== PF3D7_1122700, Uncharacterized protein, Plasmodium falciparum ==

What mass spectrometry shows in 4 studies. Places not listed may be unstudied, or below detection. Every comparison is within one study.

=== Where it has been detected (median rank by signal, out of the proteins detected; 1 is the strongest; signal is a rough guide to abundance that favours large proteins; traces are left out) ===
gametocytes  #1900 of 4300 (1 study)
cultured cells  #2200 of 3800 (2 studies, 2200 to 2300)
asexual blood stage (Plasmodium falciparum with Homo sapiens)  #3800 of 5900 (1 study)

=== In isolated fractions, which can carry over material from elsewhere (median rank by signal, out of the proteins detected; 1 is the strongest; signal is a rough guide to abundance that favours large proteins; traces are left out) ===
gametocytes, 25-35% sucrose fraction  #330 of 1600 (1 study)